Title: tmem35a (Novel acetylcholine receptor chaperone), Danio rerio

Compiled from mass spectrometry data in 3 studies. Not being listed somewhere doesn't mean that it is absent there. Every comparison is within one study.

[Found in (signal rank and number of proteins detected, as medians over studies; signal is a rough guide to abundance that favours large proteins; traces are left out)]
- embryo [#1600 of 7700 (1 study)]
- PAC2 cells [#2600 of 6400 (1 study)]
- larva [#2900 of 6000 (1 study)]